Total fatty acids of mature anthers from maize inbred Zheng58

Whole freeze-dried anthers of the maize inbred line Zheng58 were taken at pollen maturity. They were transesterified in methanolic HCl to convert all acyl chains, free and bound, into methyl esters, which were then measured by GC-MS. The result gives the overall fatty acid composition of the anther.

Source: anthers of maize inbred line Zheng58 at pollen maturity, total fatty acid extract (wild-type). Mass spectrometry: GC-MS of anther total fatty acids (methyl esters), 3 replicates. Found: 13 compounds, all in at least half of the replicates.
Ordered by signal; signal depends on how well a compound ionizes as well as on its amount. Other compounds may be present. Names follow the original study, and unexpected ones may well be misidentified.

1. Palmitic acid
2. Oleic acid
3. Arachidic acid
4. Linoleic acid
5. Octacosanoic acid
6. Behenic acid
7. Lignoceric acid
8. Stearic acid
9. Hexacosanoic acid
10. Myristic acid
11. FA 20:1
12. Palmitoleic acid
13. Dodecanoic acid

Palmitic and oleic acids are the leading fatty acids, which is typical for tissue in which plastid de novo synthesis ends at C16:0 and C18:1. Very-long-chain saturated acids from C20 to C28 are also present, consistent with the wax and sporopollenin precursors made in anthers.